Title: Arginine-glutamic acid dipeptide repeats protein (Rere), Mus musculus [Q80TZ9]

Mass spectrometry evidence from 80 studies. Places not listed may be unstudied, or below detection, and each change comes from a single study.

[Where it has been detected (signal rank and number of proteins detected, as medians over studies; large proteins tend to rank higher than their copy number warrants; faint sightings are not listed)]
MIN6 cells: no. 960 of 8300 (1 study)
cortical GFP-negative cells: no. 1100 of 4700 (1 study)
retina: no. 1900 of 5800 (3 studies, 1100 to 3900)
colon: no. 2700 of 7500 (1 study)
ML-1 cells: no. 3100 of 7000 (1 study)
E0771 cells: no. 3000 of 6000 (1 study)
testis: no. 3700 of 8500 (4 studies, 1300 to 5400)
intestine: no. 3600 of 7600 (3 studies, 3100 to 4700)
round spermatids: no. 3500 of 7000 (1 study)
diaphragm: no. 3300 of 6100 (1 study)
microglia: no. 3400 of 6300 (3 studies, 3100 to 3900)
glomerulus: no. 3700 of 7400 (2 studies, 3300 to 4100)
neuroblastoma tumor: no. 4000 of 8200 (2 studies, 3300 to 4600)
IMG microglial cells: no. 3900 of 7700 (2 studies, 3000 to 4700)
cerebellum: no. 3300 of 5500 (1 study)
B cells: no. 3900 of 7500 (1 study)
ovary: no. 4100 of 7900 (1 study)
anterior presomitic mesoderm: no. 4000 of 7500 (1 study)
embryonic stem cells: no. 3900 of 7200 (5 studies, 2800 to 5100)
posterior presomitic mesoderm: no. 3900 of 7400 (1 study)
somites: no. 4000 of 7500 (1 study)
B16-F10 cells: no. 4000 of 7400 (1 study)
embryo head: no. 4100 of 7400 (1 study)
NSC-34 cells: no. 3800 of 6300 (1 study)
MH22a cells: no. 3800 of 6300 (1 study)
bone marrow-derived macrophages: no. 4300 of 7800 (1 study)
spermatocytes: no. 4100 of 7000 (1 study)
neocortex: no. 3500 of 5100 (1 study)
mIMCD3 cells: no. 3600 of 5500 (1 study)
kidney glomerulus: no. 4600 of 8800 (1 study)
CD8+ T cells: no. 4200 of 7100 (3 studies, 3600 to 5500)
blood progenitor cells: no. 4600 of 8300 (1 study)
spermatogonia: no. 4300 of 7300 (1 study)
LLC cells: no. 3800 of 5500 (1 study)
pancreatic islets: no. 4800 of 8500 (2 studies, 4400 to 5200)
Neuro-2a cells: no. 4500 of 7200 (2 studies, 4300 to 4600)
glomeruli: no. 5300 of 9700 (1 study)
immortalized bone marrow-derived macrophages: no. 4300 of 6300 (1 study)
hepatoma cells: no. 5100 of 8600 (1 study)
podocytes: no. 4800 of 7400 (1 study)
lung: no. 4500 of 6600 (1 study)
kidney: no. 4800 of 7500 (2 studies, 4300 to 5400)
CD4+ T cells: no. 4700 of 7100 (1 study)
Th2 cells: no. 4900 of 7200 (1 study)
pluripotent stem cells: no. 4900 of 7000 (1 study)
cortical neurons: no. 5400 of 8600 (1 study)
Hepa 1-6 cells: no. 5200 of 7800 (1 study)
large intestine: no. 5000 of 7300 (1 study)

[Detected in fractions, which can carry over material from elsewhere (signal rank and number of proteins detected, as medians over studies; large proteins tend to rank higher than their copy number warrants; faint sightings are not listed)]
embryonic stem cells, chromatin: no. 2300 of 7900 (1 study)

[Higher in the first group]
splenic CD23+ B cells from mice, purified and stimulated in vitro; TLR9 ligand added vs none, in Rock1 knockout B cells stimulated with anti-IgM and anti-CD40: 1.3x (n=4)
B cells purified from lymph nodes of adult C57BL/6 mice; anti-CD40 + IL-4 (40 h) vs naive: 1.8x (n=3)
mouse embryonic fibroblasts and early iPSC colonies during reprogramming with Yamanaka factors; CYLD-deficient vs wild-type, day 4 of reprogramming: 1.5x (n=3)
mouse embryonic fibroblasts and early iPSC colonies during reprogramming with Yamanaka factors; day 3 vs day 0 of reprogramming, wild-type: 1.6x (n=3)
mouse embryonic fibroblasts and early iPSC colonies during reprogramming with Yamanaka factors; day 3 vs day 0 of reprogramming, CYLD-deficient: 1.5x (n=3)
mouse embryonic stem cells (E14TG2a) differentiated towards epiblast-like cells; 72 h of epiblast-like cell induction vs untreated: 1.9x (n=4)
epiblast-like cells differentiated for 48 h from mouse J1 embryonic stem cells vs naive mouse J1 embryonic stem cells cultured in 2i/LIF; epiblast-like cells (48 h differentiation) vs naive embryonic stem cells, both wild type: 1.9x (n=3)

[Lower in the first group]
primary B cells from mouse lymph nodes; activated vs naive: 3.2x (n=3)
B cells purified from lymph nodes of adult C57BL/6 mice; anti-IgM (40 h) vs naive: 3x (n=3)
CD8+ T cells from wild-type mice; CD3/CD28 stimulation for 48 h vs not stimulated, Foxk1 knockout: 2.9x (n=4)
cultured early preimplantation embryos of mice; cycloheximide (12 h) vs untreated (12 h): 4.2x (n=2)
mouse Hepa1-6 hepatoma cells; 6-AN/Cys@ZIF-8 (24 h) vs untreated: 1.9x (n=4)
mouse MH22a hepatoma cells; tirapazamine-resistant subline (kept in 5 µM tirapazamine) vs parental line: 1.3x (n=3)
primary hepatocytes isolated from liver of adult male C57BL/6NTac mice and 2D-cultured vs liver of adult male C57BL/6NTac mice; 24 h 2D culture of primary hepatocytes vs whole liver: 1.7x (n=8)
sorted male germ cells from mouse testis; zygotene vs leptotene spermatocytes: 1.6x (n=3)

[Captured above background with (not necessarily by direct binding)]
anti-FLAG pull-downs from mouse embryonic fibroblasts; HDAC1-FLAG pull-down vs control pull-down: quantified only in HDAC1-FLAG (n=4)
streptavidin pull-downs from mouse embryonic stem cells stably expressing BirA* fusion proteins; BirA*-LSD1 pull-down vs BirA*-NLS, retinoic acid for 24 h: 2.8x (n=4)
streptavidin pull-downs from mouse embryonic stem cells stably expressing BirA* fusion proteins; BirA*-LSD1 pull-down vs BirA*-NLS, retinoic acid for 66 h: 2.2x (n=4)
anti-FLAG pull-downs from Hdac1/2 double-knockout mouse embryonic stem cells; wild-type HDAC1-Flag pull-down vs no-rescue control pull-down: quantified only in HDAC1 WT (n=4)

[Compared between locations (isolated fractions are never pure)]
Mus musculus; GFP-positive interneurons vs GFP-negative cells, both sham: 2.3x higher (n=6)
mouse neural stem cells; nucleus vs whole cell input: 1.5x higher (n=4)
mouse neural stem cells; nucleus vs cytosol: 1.5x higher (n=4)

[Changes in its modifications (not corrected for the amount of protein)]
S1098 phosphorylation (Q80TZ9): mouse Ba/F3 pro-B cells expressing JAK2; ruxolitinib and EPO vs EPO alone, wild-type JAK2: 1.7x higher (n=4)
S1098 and/or S1105 and/or S1107 phosphorylation (Q80TZ9): mouse Ba/F3 cells expressing FLT3-ITD with the insertion in the juxtamembrane domain; quizartinib (24 h) vs untreated: 1.9x higher (n=4)
S1105 phosphorylation (Q80TZ9): mouse Ba/F3 pro-B cells expressing JAK2; ruxolitinib and EPO vs EPO alone, wild-type JAK2: 1.7x higher (n=4)
S1107 phosphorylation (Q80TZ9): mouse 3T3-L1 adipocytes differentiated in culture; TNF vs untreated, both insulin-stimulated: 4x higher (n=4)
S1107 phosphorylation (Q80TZ9): mouse Ba/F3 pro-B cells expressing JAK2; ruxolitinib and EPO vs EPO alone, wild-type JAK2: 1.5x higher (n=4)
S1258 phosphorylation (Q80TZ9): mouse 3T3-L1 adipocytes differentiated in culture; insulin (100 nM, 10 min) vs no insulin, in control cells: 2.3x higher (n=6)
S1258 phosphorylation (Q80TZ9): mouse 3T3-L1 adipocytes differentiated in culture; insulin (100 nM, 10 min) vs no insulin, in MPQ-treated cells: 2.2x higher (n=4)
S1258 phosphorylation (Q80TZ9): Erk1-knockout, Erk2-null mouse embryonic stem cells expressing analogue-sensitive Erk2 Q103A and inducible cRAF-ErT2; 4OHT induction of cRAF-ErT2 (2 h) vs non-induced, both with DMSO: 1.3x higher (n=3)
S1258 phosphorylation (Q80TZ9): quiescent primary lung fibroblasts from mice, grown to confluence in culture; 32 °C vs 37 °C, both in 350 mOsm/l medium: 1.6x lower (n=2)
S582 phosphorylation (Q80TZ9): isolated pancreatic islets of mice; norepinephrine (30 min) vs untreated: 1.5x lower (n=3)
S594 phosphorylation (Q80TZ9): quiescent primary lung fibroblasts from mice, grown to confluence in culture; 450 mOsm/l medium vs 350 mOsm/l control, both at 37 °C: 1.4x higher (n=2)
S600 phosphorylation (Q80TZ9): mouse Ba/F3 pro-B cells expressing JAK2; JAK2 V617F vs wild-type JAK2, both untreated: 1.5x lower (n=4)
S600 phosphorylation (Q80TZ9): quiescent primary lung fibroblasts from mice, grown to confluence in culture; 450 mOsm/l medium vs 350 mOsm/l control, both at 37 °C: 1.4x higher (n=2)
S613 phosphorylation (Q80TZ9): mouse Ba/F3 pro-B cells expressing JAK2 V617F; Ybx1 shRNA knockdown vs non-targeting shRNA: 1.6x higher (n=4)
S642 phosphorylation (Q80TZ9): mouse Ba/F3 pro-B cells expressing JAK2; JAK2 V617F vs wild-type JAK2, both untreated: 1.9x lower (n=4)
S642 phosphorylation (Q80TZ9): mouse Ba/F3 pro-B cells expressing JAK2 V617F; Ybx1 shRNA knockdown vs non-targeting shRNA: 2.5x lower (n=4)
S642 phosphorylation (Q80TZ9): mouse NMuMG mammary epithelial cells stably expressing the indicated construct; Fgfr2 lacking exon 18 overexpression vs GFP: 1.6x lower (n=4)
S656 phosphorylation (Q80TZ9): mouse Ba/F3 pro-B cells expressing JAK2; ruxolitinib and EPO vs EPO alone, wild-type JAK2: 1.8x higher (n=4)
S656 phosphorylation (Q80TZ9): mouse Ba/F3 pro-B cells expressing JAK2 V617F; Ybx1 shRNA knockdown vs non-targeting shRNA: 3.8x higher (n=4)
S656 phosphorylation (Q80TZ9): quiescent primary lung fibroblasts from mice, grown to confluence in culture; 450 mOsm/l medium vs 350 mOsm/l control, both at 37 °C: 1.3x higher (n=2)
S656 phosphorylation (Q80TZ9): quiescent primary lung fibroblasts from mice, grown to confluence in culture; 32 °C vs 37 °C, both in 350 mOsm/l medium: 1.4x lower (n=2)
S675 phosphorylation (Q80TZ9): mouse 3T3-L1 adipocytes differentiated in culture; LY2090314 (100 nM, 20 min) vs DMSO: 3x lower (n=4)
S675 phosphorylation (Q80TZ9): mouse Ba/F3 pro-B cells expressing JAK2; EPO vs untreated, wild-type JAK2: 2x lower (n=4)
S675 phosphorylation (Q80TZ9): mouse Ba/F3 pro-B cells expressing JAK2 V617F; Ybx1 shRNA knockdown vs non-targeting shRNA: 2.5x higher (n=4)
S675 phosphorylation (Q80TZ9): mouse embryonic stem cells (E14TG2a) differentiated towards epiblast-like cells; 72 h of epiblast-like cell induction vs untreated: 8.8x higher (n=4)
S679 phosphorylation (Q80TZ9): mouse Ba/F3 pro-B cells expressing JAK2; EPO vs untreated, wild-type JAK2: 1.6x lower (n=4)
S679 phosphorylation (Q80TZ9): mouse Ba/F3 pro-B cells expressing JAK2 V617F; Ybx1 shRNA knockdown vs non-targeting shRNA: 3.2x higher (n=4)
S679 phosphorylation (Q80TZ9): mouse embryonic stem cells (E14TG2a) differentiated towards epiblast-like cells; 72 h of epiblast-like cell induction vs untreated: 2.7x higher (n=4)
S679 phosphorylation (Q80TZ9): hippocampus of adult male C57BL/6N mice; pilocarpine-induced status epilepticus vs mock treatment, both 4 h after, diazepam given to both: 1.7x higher (n=4)
S699 phosphorylation (Q80TZ9): quiescent primary lung fibroblasts from mice, grown to confluence in culture; 32 °C vs 37 °C, both in 350 mOsm/l medium: 1.5x lower (n=2)
T593 phosphorylation (Q80TZ9): mouse Ba/F3 pro-B cells expressing JAK2; JAK2 V617F vs wild-type JAK2, both untreated: 1.8x lower (n=4)